## Uncharacterized protein (5570792), Aedes aegypti

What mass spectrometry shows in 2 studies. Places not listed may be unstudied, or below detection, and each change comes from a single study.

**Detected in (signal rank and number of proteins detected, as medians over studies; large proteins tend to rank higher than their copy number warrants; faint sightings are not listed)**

* Aag-2 cells (Aedes aegypti with Chikungunya virus) | rank 600 of 1300 (1 study)
* Aag-2 cells | rank 690 of 1400 (1 study)
* midgut | rank 1800 of 2900 (1 study)